**Felis catus COPB2 Coatomer subunit beta'**

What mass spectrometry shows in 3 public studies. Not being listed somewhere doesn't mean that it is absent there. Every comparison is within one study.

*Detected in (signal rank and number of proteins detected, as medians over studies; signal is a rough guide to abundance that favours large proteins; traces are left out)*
• renal cortex: no. 330 of 2600 (1 study)
• renal medulla: no. 550 of 2400 (1 study)
• oocytes: no. 870 of 3200 (1 study)
• connective tissue: no. 1100 of 1800 (1 study)